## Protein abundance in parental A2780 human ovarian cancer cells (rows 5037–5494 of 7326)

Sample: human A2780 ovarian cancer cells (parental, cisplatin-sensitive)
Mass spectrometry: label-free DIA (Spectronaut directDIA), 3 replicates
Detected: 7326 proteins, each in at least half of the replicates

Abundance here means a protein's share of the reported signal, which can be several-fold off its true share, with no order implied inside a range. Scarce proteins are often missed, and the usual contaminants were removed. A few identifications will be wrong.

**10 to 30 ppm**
symbol	accession
ABCC1	P33527
ACAD8	Q9UKU7
ACBD7	Q8N6N7
ACD	Q96AP0
ACOT11	Q8WXI4
ACOX3	O15254
ACP6	Q9NPH0
ACTMAP	Q5BKX5
ADAM10	O14672
AEBP2	Q6ZN18
AGAP3	Q96P47
AGFG2	O95081
AGPAT1	Q99943
AHDC1	Q5TGY3
ALKBH2	Q6NS38
AMD1	P17707
ANKLE2	Q86XL3
ANKRD13A	Q8IZ07
ANKRD50	Q9ULJ7
AP4B1	Q9Y6B7
AP5B1	Q2VPB7
APAF1	O14727
APBA2	Q99767
APBB1	O00213
APPL2	Q8NEU8
ARHGAP5	Q13017
ARL6IP1	Q15041
ARL6IP5	O75915
ASB3	Q9Y575
ATAT1	Q5SQI0
ATF2	P15336
ATG13	O75143
ATL3	Q6DD88
ATP6AP1	Q15904
ATPAF2	Q8N5M1
B3GALT6	Q96L58
BAD	Q92934
BAG5	Q9UL15
BAZ1A	Q9NRL2
BCAR1	P56945
BCL2L1	Q07817
BECN1	Q14457
BIN3	Q9NQY0
BIRC5	O15392
BLTP2	Q14667
BNIP1	Q12981
BRDT	Q58F21
BRPF1	P55201
BTBD2	Q9BX70
C1orf50	Q9BV19
C2orf69	Q8N8R5
C5orf24	Q7Z6I8
CAMSAP1	Q5T5Y3
CAPN15	O75808
CASP9	P55211
CBLB	Q13191
CC2D1B	Q5T0F9
CCDC127	Q96BQ5
CCDC85C	A6NKD9
CCM2	Q9BSQ5
CCNB2	O95067
CD63	P08962
CDAN1	Q8IWY9
CDC25C	P30307
CDC26	Q8NHZ8
CDC42EP4	Q9H3Q1
CDC7	O00311
CDCA4	Q9BXL8
CDPF1	Q6NVV7
CEBPB	P17676
CEBPD	P49716
CENPB	P07199
CENPE	Q02224
CENPK	Q9BS16
CENPS	Q8N2Z9
CEP131	Q9UPN4
CEP250	Q9BV73
CEP55	Q53EZ4
CEP78	Q5JTW2
CERS2	Q96G23
CETN3	O15182
CFAP418	Q96NL8
CGN	Q9P2M7
CHCHD6	Q9BRQ6
CHD9	Q3L8U1
CIAO3	Q9H6Q4
CIBAR1	A1XBS5
CLEC11A	Q9Y240
CLIC6	Q96NY7
CLIP2	Q9UDT6
CNOT6	Q9ULM6
COL11A1	P12107
COL6A2	P12110
COQ5	Q5HYK3
COX19	Q49B96
CRIPT	Q9P021
CRPPA	A4D126
CSPG4	Q6UVK1
CSPP1	Q1MSJ5
CTCF	P49711
CTU1	Q7Z7A3
CUX1	P39880
CXorf38	Q8TB03
CYBRD1	Q53TN4
CYFIP2	Q96F07
CYP51A1	Q16850
DAB2IP	Q5VWQ8
DDRGK1	Q96HY6
DDX60	Q8IY21
DGKA	P23743
DNAAF2	Q9NVR5
DNAJB12	Q9NXW2
DNAJB14	Q8TBM8
DNAL1	Q4LDG9
DOK1	Q99704
DPM3	Q9P2X0
DVL1	O14640
DYM	Q7RTS9
EEF1AKMT2	Q5JPI9
EFHD1	Q9BUP0
EIF5A2	Q9GZV4
ELL	P55199
EMC4	Q5J8M3
EMSY	Q7Z589
ENOSF1	Q7L5Y1
EP400	Q96L91
EPB41L5	Q9HCM4
EPN2	O95208
ESPNL	Q6ZVH7
ESS2	Q96DF8
EXOC3	O60645
EXOC6B	Q9Y2D4
EXOG	Q9Y2C4
FADS2	O95864
FAM210A	Q96ND0
FAM98C	Q17RN3
FANCA	O15360
FARP1	Q9Y4F1
FARP2	O94887
FASTKD3	Q14CZ7
FBLIM1	Q8WUP2
FBLN1	P23142
FBXO3	Q9UK99
FBXO4	Q9UKT5
FNBP1L	Q5T0N5
FNDC3A	Q9Y2H6
FPGS	Q05932
FRA10AC1	Q70Z53
FSTL1	Q12841
GABPB1	Q06547
GALNT17	Q6IS24
GALT	P07902
GATAD1	Q8WUU5
GCHFR	P30047
GDAP1	Q8TB36
GFAP	P14136
GLT8D1	Q68CQ7
GNA13	Q14344
GNG8	Q9UK08
GON4L	Q3T8J9
GPATCH1	Q9BRR8
GPC6	Q9Y625
GRB10	Q13322
GRK6	P43250
GSE1	Q14687
GTF3C6	Q969F1
GTPBP2	Q9BX10
GUSB	P08236
HDAC8	Q9BY41
HEBP2	Q9Y5Z4
HMGXB4	Q9UGU5
HOMEZ	Q8IX15
HPS3	Q969F9
HSD17B7	P56937
IBTK	Q9P2D0
ICE1	Q9Y2F5
IFT140	Q96RY7
IMPACT	Q9P2X3
ING5	Q8WYH8
INIP	Q9NRY2
INPP4A	Q96PE3
IQCC	Q4KMZ1
ITGA6	P23229
JADE1	Q6IE81
KANSL1	Q7Z3B3
KAT8	Q9H7Z6
KATNB1	Q9BVA0
KBTBD2	Q8IY47
KBTBD6	Q86V97
KCT2	Q8NC54
KCTD20	Q7Z5Y7
KDM4A	O75164
KDM5B	Q9UGL1
KHDC1L	Q5JSQ8
KHDC4	Q7Z7F0
KIAA1191	Q96A73
KIAA2013	Q8IYS2
KIF3A	Q9Y496
KIFAP3	Q92845
KLHL18	O94889
L3MBTL2	Q969R5
LMO4	P61968
LONP2	Q86WA8
LRCH2	Q5VUJ6
LRIF1	Q5T3J3
LTBP4	Q8N2S1
LYN	P07948
MAFF	Q9ULX9
MAP2K3	P46734
MAP3K4	Q9Y6R4
MAP7D2	Q96T17
MAP7D3	Q8IWC1
MAPKAPK3	Q16644
MBD1	Q9UIS9
MBIP	Q9NS73
MBTD1	Q05BQ5
MCU	Q8NE86
MCUR1	Q96AQ8
MED12	Q93074
MED19	A0JLT2
MEF2A	Q02078
METTL14	Q9HCE5
METTL15	A6NJ78
MEX3A	A1L020
MIB1	Q86YT6
MICU1	Q9BPX6
MICU2	Q8IYU8
MIER2	Q8N344
MKRN2	Q9H000
MMACHC	Q9Y4U1
MPLKIP	Q8TAP9
MPV17L2	Q567V2
MRNIP	Q6NTE8
MRPL35	Q9NZE8
MRPL42	Q9Y6G3
MRTFA	Q969V6
MSI1	O43347
MSL1	Q68DK7
MT-ND4	P03905
MT-ND5	P03915
MT2A	P02795
MTF2	Q9Y483
MTHFR	P42898
MTIF3	Q9H2K0
MTMR14	Q8NCE2
MTRR	Q9UBK8
MVP	Q14764
MYO1D	O94832
NAF1	Q96HR8
NDUFAF5	Q5TEU4
NDUFB7	P17568
NEBL	O76041
NEIL2	Q969S2
NEK3	P51956
NF2	P35240
NFAT5	O94916
NFRKB	Q6P4R8
NID1	P14543
NIN	Q8N4C6
NIPSNAP3A	Q9UFN0
NKAPD1	Q6ZUT1
NLRX1	Q86UT6
NOL12	Q9UGY1
NOL4L	Q96MY1
NSMAF	Q92636
NT5DC3	Q86UY8
NUFIP1	Q9UHK0
OAS3	Q9Y6K5
OGDHL	Q9ULD0
PACC1	Q9H813
PAGR1	Q9BTK6
PALD1	Q9ULE6
PANK1	Q8TE04
PANK3	Q9H999
PC	P11498
PDGFRA	P16234
PDP1	Q9P0J1
PDPK1	O15530
PDSS1	Q5T2R2
PEAK1	Q9H792
PHAF1	Q9BSU1
PHC3	Q8NDX5
PHKA1	P46020
PHKG2	P15735
PI4KA	P42356
PIAS3	Q9Y6X2
PIP4K2B	P78356
PKP4	Q99569
PLEKHA1	Q9HB21
PLEKHM2	Q8IWE5
PNPLA7	Q6ZV29
POGK	Q9P215
POLB	P06746
POLR3G	O15318
POLRMT	O00411
PON2	Q15165
PPP1R12C	Q9BZL4
PRDM8	Q9NQV8
PRKAB1	Q9Y478
PRKAB2	O43741
PRKACB	P22694
PRKD3	O94806
PROSER2	Q86WR7
PROSER3	Q2NL68
PRPF18	Q99633
PTER	Q96BW5
PTPN14	Q15678
RAB28	P51157
RAB2B	Q8WUD1
RAD51	Q06609
RAD9A	Q99638
RAI1	Q7Z5J4
RALA	P11233
RALGPS2	Q86X27
RAPGEF6	Q8TEU7
RASGRP2	Q7LDG7
RB1CC1	Q8TDY2
RBFA	Q8N0V3
RBMS2	Q15434
RCAN1	P53805
RCN3	Q96D15
RELCH	Q9P260
REPIN1	Q9BWE0
RERE	Q9P2R6
RFC1	P35251
RFX2	P48378
RFX7	Q2KHR2
RGP1	Q92546
RGS12	O14924
RHOG	P84095
RHOT2	Q8IXI1
RIC1	Q4ADV7
RIOK2	Q9BVS4
RNASET2	O00584
RNF115	Q9Y4L5
RPS6KA1	Q15418
RSRC1	Q96IZ7
RTL8C	A6ZKI3
RTN2	O75298
SASS6	Q6UVJ0
SCYL3	Q8IZE3
SDCBP	O00560
SENP6	Q9GZR1
SEPTIN8	Q92599
SERPINF1	P36955
SETMAR	Q53H47
SFT2D2	O95562
SFXN2	Q96NB2
SGSH	P51688
SGTB	Q96EQ0
SHKBP1	Q8TBC3
SIGMAR1	Q99720
SIK3	Q9Y2K2
SIRT6	Q8N6T7
SIVA1	O15304
SKA1	Q96BD8
SLC12A2	P55011
SLC12A4	Q9UP95
SLC35E1	Q96K37
SLC39A6	Q13433
SLC7A2	P52569
SLIT2	O94813
SLU7	O95391
SMG5	Q9UPR3
SMYD4	Q8IYR2
SNAPC4	Q5SXM2
SNIP1	Q8TAD8
SNX21	Q969T3
SNX7	Q9UNH6
SOAT1	P35610
SOWAHC	Q53LP3
SPEN	Q96T58
SPTB	P11277
SPTLC2	O15270
SRFBP1	Q8NEF9
SRPRB	Q9Y5M8
SSBP4	Q9BWG4
STK11IP	Q8N1F8
STX18	Q9P2W9
STX5	Q13190
SUGCT	Q9HAC7
SYDE1	Q6ZW31
SYNJ2	O15056
TADA3	O75528
TAF1	P21675
TAF3	Q5VWG9
TAF4	O00268
TAF8	Q7Z7C8
TANK	Q92844
TCEAL1	Q15170
TEAD1	P28347
TEX264	Q9Y6I9
TEX30	Q5JUR7
THEM6	Q8WUY1
THTPA	Q9BU02
TIPIN	Q9BVW5
TJP2	Q9UDY2
TLE5	Q08117
TMCO1	Q9UM00
TMEM115	Q12893
TMEM14C	Q9P0S9
TMEM9	Q9P0T7
TMEM97	Q5BJF2
TMUB1	Q9BVT8
TONSL	Q96HA7
TPRG1L	Q5T0D9
TRIM27	P14373
TRIM5	Q9C035
TRNAU1AP	Q9NX07
TRPC4	Q9UBN4
TRPS1	Q9UHF7
TSC22D3	Q99576
TSC22D4	Q9Y3Q8
TSEN2	Q8NCE0
TST	Q16762
TTC12	Q9H892
TTC21B	Q7Z4L5
TTC39B	Q5VTQ0
TXNL4B	Q9NX01
TYW3	Q6IPR3
UBA7	P41226
UBE2E2	Q96LR5
UBXN4	Q92575
USF2	Q15853
USP25	Q9UHP3
USP3	Q9Y6I4
USP32	Q8NFA0
USP36	Q9P275
USP40	Q9NVE5
UTP11	Q9Y3A2
UVRAG	Q9P2Y5
VPS13C	Q709C8
WASF3	Q9UPY6
WBP2	Q969T9
WDCP	Q9H6R7
WDR13	Q9H1Z4
WDR20	Q8TBZ3
WDR41	Q9HAD4
WDR45B	Q5MNZ6
WDR62	O43379
WDR91	A4D1P6
WNK2	Q9Y3S1
YIPF3	Q9GZM5
YPEL5	P62699
ZBTB7B	O15156
ZCCHC9	Q8N567
ZFAND5	O76080
ZFY/ZFX	P08048
ZFYVE9	O95405
ZMIZ1	Q9ULJ6
ZMYM1	Q5SVZ6
ZNF148	Q9UQR1
ZNF280C	Q8ND82
ZNF629	Q9UEG4
ZNF787	Q6DD87
ZNF8	P17098
ZNFX1	Q9P2E3
ZSWIM8	A7E2V4